Title: Antiviral innate immune response effector IFIT1 (IFIT1), Homo sapiens (entries 1 to 256 of 512)

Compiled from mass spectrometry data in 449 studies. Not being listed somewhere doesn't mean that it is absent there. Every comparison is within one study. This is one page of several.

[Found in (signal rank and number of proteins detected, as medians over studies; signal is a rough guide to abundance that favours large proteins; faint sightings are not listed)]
* THP-1 cells (Homo sapiens with Mycobacterium marinum) — rank 100 of 3100 (1 study)
* HFF-1 cells (Homo sapiens with Human betaherpesvirus 5) — rank 140 of 5100 (1 study)
* meibomian gland carcinoma cells — rank 180 of 3800 (1 study)
* pancreatic ductal adenocarcinoma cells — rank 110 of 1400 (1 study)
* MCF7-TR cells — rank 220 of 3100 (1 study)
* tumor pericytes — rank 300 of 5600 (1 study)
* NB4 cells — rank 300 of 3800 (1 study)
* pericytes — rank 400 of 6500 (1 study)
* upper respiratory tract swabs (Homo sapiens with Severe acute respiratory syndrome coronavirus 2) — rank 170 of 1200 (1 study)
* BT40 cells — rank 360 of 4600 (1 study)
* OKF6/TERT1 cells — rank 360 of 4100 (1 study)
* nasal epithelium ALI culture (Homo sapiens with Severe acute respiratory syndrome coronavirus 2) — rank 370 of 4300 (1 study)
* HFFF-TERT fibroblasts (Homo sapiens with human cytomegalovirus) — rank 440 of 5800 (1 study)
* SCaBER cells — rank 470 of 5400 (1 study)
* HFFF2 cells (Homo sapiens with Human betaherpesvirus 5) — rank 530 of 6800 (1 study)
* WI-38 cells — rank 340 of 2500 (1 study)
* pericytes (Homo sapiens with Severe acute respiratory syndrome coronavirus 2) — rank 550 of 6500 (1 study)
* A549 cells (Homo sapiens with Influenza A virus) — rank 510 of 5600 (3 studies, 450 to 810)
* Panc 10.05 cells — rank 530 of 5500 (1 study)
* pericytes (Homo sapiens with Human immunodeficiency virus 1 with Severe acute respiratory syndrome coronavirus 2) — rank 600 of 6500 (1 study)
* Huh7 cells (Homo sapiens with Severe acute respiratory syndrome coronavirus 2) — rank 480 of 4200 (1 study)
* SCC13 cells — rank 510 of 4400 (1 study)
* RPMI 8226 cells — rank 550 of 4900 (1 study)
* mammary xenograft tumor (Homo sapiens with Mus musculus) — rank 850 of 8300 (1 study)
* microglia — rank 830 of 7200 (1 study)
* A549 cells (Homo sapiens with Influenza B virus) — rank 730 of 5300 (1 study)
* OCI-Ly1 cells — rank 940 of 7900 (1 study)
* oral squamous cell carcinoma — rank 730 of 4600 (1 study)
* fibroblasts (Homo sapiens with Human betaherpesvirus 5) — rank 920 of 6900 (1 study)
* SW1990 cells — rank 980 of 7000 (1 study)
* RD cells — rank 1000 of 7700 (2 studies, 980 to 1100)
* LM3 cells — rank 870 of 5300 (1 study)
* foreskin fibroblasts — rank 1100 of 7200 (1 study)
* HFFF-TERT fibroblasts (Homo sapiens with Human betaherpesvirus 5) — rank 1200 of 7000 (2 studies, 1000 to 1300)
* MUTZ-3 cells — rank 930 of 4200 (1 study)
* fibroblasts (Homo sapiens with human cytomegalovirus) — rank 1200 of 6600 (1 study)
* Hs 766T cells — rank 760 of 2700 (1 study)
* RD cells (Homo sapiens with Enterovirus A71) — rank 760 of 2600 (1 study)
* H226 cells — rank 850 of 3100 (1 study)
* breast tumor — rank 1000 of 4100 (5 studies, 160 to 3100)
* A2780 cells — rank 1200 of 6100 (2 studies, 1200 to 1300)
* BJ fibroblasts — rank 800 of 2500 (1 study)
* trophectoderm stem cells — rank 880 of 3000 (1 study)
* ovarian tumor — rank 1400 of 7300 (3 studies, 1200 to 2800)
* macrophages — rank 980 of 3600 (2 studies, 960 to 1000)
* HPNE cells — rank 1200 of 4900 (1 study)
* pleura — rank 1300 of 5500 (1 study)
* bronchoalveolar lavage fluid — rank 1200 of 4600 (1 study)
* lymphoblastoid cells — rank 1000 of 3600 (2 studies, 670 to 1400)
* DKFZ-BT40 cells — rank 1300 of 5600 (1 study)
* THP-1 cells — rank 1200 of 4600 (6 studies, 520 to 3000)
* PL45 cells — rank 920 of 2500 (1 study)
* synovial membrane — rank 1500 of 7000 (1 study)
* ocular surface — rank 740 of 1600 (1 study)
* SK-N-SH cells (Homo sapiens with Japanese encephalitis virus) — rank 1100 of 3200 (1 study)
* BT-549 cells — rank 1400 of 5900 (4 studies, 720 to 5000)
* skin-derived mast cells — rank 1200 of 4100 (1 study)
* WM-266-4 cells — rank 940 of 2500 (1 study)
* HGEK-16 gingival keratinocytes (Homo sapiens with Aggregatibacter actinomycetemcomitans) — rank 1100 of 3300 (1 study)
* THP-1 cells (Homo sapiens with Semliki Forest virus) — rank 1400 of 4900 (1 study)
* olfactory mucosa — rank 1100 of 3300 (1 study)
* skin fibroblasts — rank 1300 of 4500 (5 studies, 470 to 3800)
* head and neck squamous cell carcinoma tumor — rank 2000 of 9200 (1 study)
* LS1034 cells — rank 1900 of 7900 (1 study)
* LM2 cells — rank 1800 of 7400 (1 study)
* HGEK-16 gingival keratinocytes — rank 1200 of 3100 (1 study)
* tear fluid — rank 1200 of 3100 (3 studies, 1200 to 1800)
* HGEK-16 gingival keratinocytes (Homo sapiens with Aggregatibacter aphrophilus with Aggregatibacter actinomycetemcomitans) — rank 1200 of 3300 (1 study)
* mesangial cells — rank 1800 of 6800 (1 study)
* nasal secretions — rank 830 of 1400 (1 study)
* bladder cancer cell lines — rank 1600 of 4900 (1 study)
* coronary artery smooth muscle cells — rank 1400 of 3700 (2 studies, 390 to 2300)
* HPAC cells — rank 1500 of 4300 (2 studies, 1200 to 1800)
* valve interstitial cells — rank 2000 of 7600 (1 study)
* N/TERT keratinocytes — rank 1600 of 4700 (1 study)
* DKFZ-BT66 cells — rank 1800 of 5700 (1 study)
* olfactory bulb — rank 1300 of 3000 (2 studies, 1100 to 1400)
* HPDE cells — rank 1200 of 2500 (1 study)
* iPSC-derived macrophages — rank 2000 of 7200 (2 studies, 1200 to 2800)
* HMy2.C1R cells — rank 2100 of 7700 (1 study)
* astrocytes (Homo sapiens with Severe acute respiratory syndrome coronavirus 2) — rank 1800 of 5600 (1 study)
* pancreatic tumor — rank 2200 of 8200 (2 studies, 2200 to 2300)
* MDA-MB-231 cells — rank 1700 of 4700 (27 studies, middle half 1100 to 2400)
* HGEK-16 gingival keratinocytes (Homo sapiens with Aggregatibacter aphrophilus) — rank 1400 of 3300 (1 study)
* breast — rank 1900 of 5900 (3 studies, 620 to 3300)
* HT-29 cells — rank 2400 of 9400 (2 studies, 2300 to 2500)
* glioblastoma cells — rank 2000 of 6400 (5 studies, 1500 to 3800)
* tumor interstitial fluid — rank 1200 of 2200 (1 study)
* NCI-H1975 cells — rank 1900 of 5500 (2 studies, 1300 to 2400)
* monocyte-derived macrophages — rank 1700 of 4300 (7 studies, 750 to 3700)
* Calu-3 cells (Homo sapiens with Severe acute respiratory syndrome coronavirus 2) — rank 2200 of 7400 (3 studies, 1600 to 3400)
* MD55A3 cells — rank 2300 of 7700 (1 study)
* KBM-7 cells — rank 2300 of 7500 (1 study)
* hCMEC/D3 cells — rank 2000 of 5500 (2 studies, 930 to 3000)
* HFFF2 cells — rank 2200 of 6700 (1 study)
* NALM-6 cells — rank 2400 of 8100 (1 study)
* astrocytes — rank 2000 of 5600 (1 study)
* pancreatic cancer cell lines — rank 1600 of 3500 (1 study)
* MIA PaCa-2 cells — rank 2200 of 6800 (3 studies, 1400 to 4000)
* kidney tubular epithelial cells — rank 2600 of 9200 (1 study)
* blood neutrophils — rank 1800 of 4300 (4 studies, 1500 to 2200)
* nasal mucosa — rank 1800 of 4000 (1 study)
* CD8+ T cells — rank 1500 of 2900 (1 study)
* A431 cells — rank 2500 of 7900 (3 studies, 2500 to 4600)
* WM239A cells — rank 2400 of 7200 (1 study)
* T47D cells — rank 2000 of 4800 (3 studies, 150 to 3000)
* brainstem — rank 1800 of 4000 (1 study)
* GAMG cells — rank 2500 of 7000 (2 studies, 1400 to 3500)
* SK-HEP-1 cells — rank 1800 of 3600 (1 study)
* monocytes — rank 1600 of 2800 (1 study)
* H4 cells — rank 2100 of 5100 (1 study)
* keratinocytes — rank 1900 of 4200 (2 studies, 890 to 2900)
* HaCaT cells (Homo sapiens with Human alphaherpesvirus 1) — rank 2200 of 5800 (1 study)
* pancreatic stroma — rank 1300 of 2000 (1 study)
* differentiated neural progenitor cells — rank 2300 of 5900 (1 study)
* skin — rank 1800 of 3700 (5 studies, 1200 to 2500)
* astrocytes (Homo sapiens with Human immunodeficiency virus 1 with Severe acute respiratory syndrome coronavirus 2) — rank 2200 of 5600 (1 study)
* MDA-MB-415 cells — rank 1900 of 4000 (1 study)
* KURAMOCHI cells — rank 2100 of 5100 (1 study)
* Caco-2 cells — rank 2600 of 7400 (1 study)
* PNT1A cells — rank 2200 of 5300 (1 study)
* monocytes (Homo sapiens with Zika virus) — rank 1600 of 2800 (1 study)
* LGG275 astrocytoma cells — rank 2200 of 5300 (1 study)
* HaCaT cells — rank 2300 of 5800 (5 studies, 1100 to 3200)
* A431/CCKBR cells — rank 1800 of 3500 (1 study)
* metastatic tumor — rank 1400 of 2100 (1 study)
* brain — rank 2300 of 5700 (2 studies)
* Hs 578T cells — rank 2300 of 5500 (1 study)
* organotypic epidermis — rank 2600 of 6700 (1 study)
* HFF-1 cells — rank 2300 of 5400 (3 studies, 1100 to 3100)
* mitral valve — rank 1700 of 3000 (1 study)
* podocytes — rank 1700 of 2900 (1 study)
* primary hepatocytes — rank 2300 of 5400 (2 studies, 1600 to 3000)
* exocrine pancreas parenchyma — rank 1600 of 2500 (1 study)
* OCI-AML3 cells — rank 2100 of 4300 (1 study)
* HPAF-II cells — rank 1900 of 3400 (2 studies, 1300 to 2400)
* craniopharyngioma — rank 2300 of 5300 (1 study)
* melanoma — rank 2500 of 6100 (2 studies, 1600 to 3400)
* N/TERT-1 keratinocytes — rank 2600 of 6900 (1 study)
* cholangiocytes — rank 2800 of 7500 (1 study)
* BxPC-3 cells — rank 1600 of 2400 (1 study)
* dermal fibroblasts — rank 2500 of 6100 (4 studies, 780 to 3700)
* cancer-associated fibroblasts — rank 2700 of 6700 (2 studies, 950 to 4400)
* CuFi-5 cells — rank 2000 of 3700 (1 study)
* neutrophils — rank 2400 of 5000 (1 study)
* adrenal gland — rank 2700 of 6300 (3 studies, 2400 to 2700)
* SK-N-SH cells (Homo sapiens with West Nile virus) — rank 1900 of 3200 (1 study)
* ECRF24 cells — rank 2000 of 3300 (1 study)
* iPSC-derived astrocytes (Homo sapiens with JC polyomavirus) — rank 3000 of 7600 (1 study)
* HL-60 cells — rank 2600 of 5900 (1 study)
* hepatocyte spheroids — rank 2000 of 3200 (3 studies, 1400 to 2500)
* JeKo-1 cells — rank 2600 of 5500 (1 study)
* iris — rank 1800 of 2800 (1 study)
* metastatic pancreatic ductal adenocarcinoma tumor — rank 2900 of 7000 (1 study)
* Capan-2 cells — rank 2100 of 3700 (2 studies, 1500 to 2800)
* lung tumor — rank 2900 of 6600 (3 studies, 2800 to 3900)
* AML cells — rank 2900 of 6600 (1 study)
* MCF7 and T47D cells — rank 3000 of 7400 (1 study)
* liver spheroids — rank 2700 of 5900 (1 study)
* urothelial tumor cells — rank 2200 of 3700 (1 study)
* OECM-1 cells — rank 2900 of 6700 (1 study)
* lung — rank 2700 of 5800 (5 studies, 1400 to 3200)
* cardiac fibroblasts — rank 2300 of 3900 (1 study)
* MFM223 and MDA-MB-231 cells — rank 3000 of 6900 (1 study)
* SCC-25 cells — rank 2100 of 3300 (1 study)
* HUVEC — rank 2800 of 6000 (3 studies, 2200 to 4600)
* diffuse intrinsic pontine glioma cells — rank 2300 of 4100 (1 study)
* skin mast cells — rank 2000 of 2900 (1 study)
* vertebra bone marrow — rank 2700 of 5400 (1 study)
* subcutaneous adipose tissue — rank 2600 of 4800 (2 studies, 2200 to 3000)
* naive T cells — rank 2800 of 5400 (1 study)
* iPSC-derived astrocytes — rank 2900 of 6100 (2 studies, 1200 to 4600)
* LX-2 cells — rank 3200 of 7300 (2 studies, 2800 to 3600)
* epidermis of skin equivalent — rank 2300 of 3700 (1 study)
* cultured breast cell line — rank 3200 of 6900 (1 study)
* prefrontal cortex — rank 3500 of 8500 (1 study)
* kidney — rank 2800 of 5400 (2 studies, 2200 to 3400)
* cancer cell lines — rank 3200 of 6900 (2 studies, 1800 to 4600)
* kidney tubulointerstitium — rank 3200 of 6800 (1 study)
* GSC456 glioblastoma stem cells — rank 3200 of 7000 (1 study)
* tumor — rank 3100 of 6200 (1 study)
* intracellular in epithelial cells (Pseudomonas aeruginosa with Homo sapiens) — rank 2500 of 4200 (1 study)
* right atrium — rank 2800 of 5200 (2 studies, 2600 to 3000)
* midbrain organoids — rank 3100 of 6300 (1 study)
* dental pulp stem cells — rank 2600 of 4400 (1 study)
* liver — rank 2700 of 4900 (13 studies, middle half 2400 to 3100)
* BJ-5ta cells — rank 3200 of 6400 (1 study)
* HSMM-C3 cells — rank 2500 of 4100 (1 study)
* THP-1 macrophages — rank 2900 of 5200 (4 studies, 840 to 3500)
* Panc-1 cells — rank 3200 of 6600 (5 studies, 1600 to 4100)
* intermediate monocytes — rank 2500 of 4100 (1 study)
* pancreas — rank 3200 of 6400 (1 study)
* CD4+CCR6+ T cells — rank 2800 of 5000 (1 study)
* heart left ventricle — rank 3300 of 6800 (2 studies, 2500 to 4100)
* left ventricle — rank 3200 of 6200 (3 studies, 3000 to 4600)
* 1BR3-hTERT cells — rank 3500 of 7400 (1 study)
* MCF7 cells — rank 3500 of 7600 (7 studies, 1700 to 6200)
* gingival fibroblasts (Homo sapiens with Human alphaherpesvirus 1) — rank 2900 of 5200 (1 study)
* memory T cells — rank 3000 of 5500 (1 study)
* hippocampus — rank 3000 of 5300 (1 study)
* U251 cells — rank 3000 of 5400 (1 study)
* CaOV3 cells — rank 2900 of 5000 (1 study)
* osteoblasts — rank 3500 of 7100 (1 study)
* left atrium — rank 3000 of 5300 (1 study)
* HMC3 cells — rank 3800 of 8200 (1 study)
* hepatocytes — rank 2800 of 4500 (3 studies, 2700 to 3000)
* MDA-MB-468 cells — rank 3900 of 8800 (2 studies, 1400 to 6400)
* SU.86.86 cells — rank 3700 of 7900 (1 study)
* renal proximal tubular epithelial cells — rank 3700 of 7500 (1 study)
* temporal cortex — rank 3100 of 5300 (1 study)
* white matter — rank 3100 of 5200 (2 studies, 2000 to 4200)
* CA1 region of hippocampus — rank 3200 of 5300 (1 study)
* kidney cortex — rank 3400 of 6200 (1 study)
* RC-K8 cells — rank 3900 of 7800 (1 study)
* T24 cells — rank 3900 of 7700 (2 studies, 2800 to 5000)
* luminal progenitor cells — rank 3400 of 5800 (1 study)
* IGROV1 cells — rank 3200 of 5200 (1 study)
* hepatic stellate cells — rank 3600 of 6400 (1 study)
* BT-474 cells — rank 3100 of 4800 (1 study)
* jejunal mucosa — rank 3600 of 6400 (1 study)
* renal proximal tubular epithelial cells (Homo sapiens with BK polyomavirus) — rank 4000 of 7500 (1 study)
* hTERT RPE-1 cells — rank 4000 of 7800 (2 studies, 4000 to 4100)
* mobilized peripheral blood CD34+ cells — rank 4200 of 8300 (1 study)
* AGS cells — rank 3400 of 5300 (3 studies, 2300 to 3500)
* embryoid bodies — rank 3900 of 7200 (1 study)
* prostate cancer organoids — rank 3900 of 7100 (1 study)
* SaOS-2 cells — rank 3900 of 7000 (1 study)
* PC-3 cells — rank 3900 of 7200 (4 studies, 2300 to 5100)
* cortical organoids — rank 3300 of 4800 (1 study)
* peripheral blood mononuclear cells — rank 3800 of 6100 (2 studies, 3600 to 3900)
* Jurkat cells — rank 4200 of 7700 (1 study)
* SUM159PT cells — rank 3500 of 5300 (1 study)
* OVSAHO cells — rank 3400 of 5000 (1 study)
* myocardium — rank 3800 of 6000 (1 study)
* cultured adipocytes — rank 3800 of 6000 (1 study)
* T cells — rank 3600 of 5400 (1 study)
* synovial fibroblasts — rank 3800 of 6000 (1 study)
* pelvis bone marrow — rank 3700 of 5500 (1 study)
* Ewing sarcoma cells — rank 4300 of 7300 (1 study)
* liver metastasis — rank 4200 of 7000 (1 study)
* embryonic stem cells — rank 4800 of 9000 (1 study)
* DLD-1 cells — rank 4100 of 6800 (2 studies, 2100 to 6200)
* CD34+ hematopoietic stem/progenitor cells — rank 4200 of 7000 (1 study)
* cerebral cortex — rank 3800 of 5500 (2 studies)
* Mast97 cells — rank 4700 of 8700 (1 study)
* induced pluripotent stem cells — rank 4300 of 7200 (1 study)
* MOLT-4 cells — rank 4000 of 6100 (1 study)
* cerebral organoids — rank 4000 of 6100 (1 study)
* interventricular septum — rank 3800 of 5400 (1 study)
* jejunal enterocytes — rank 4000 of 6200 (1 study)
* lentoid bodies — rank 4800 of 8700 (1 study)
* EBC-1 cells — rank 4400 of 7100 (1 study)
* DAOY cells — rank 4400 of 7000 (1 study)
* colorectal tumor — rank 4700 of 8000 (2 studies, 4100 to 5300)
* T-ALL cells — rank 4500 of 7500 (1 study)
* pancreatic neuroendocrine neoplasm — rank 4400 of 7000 (1 study)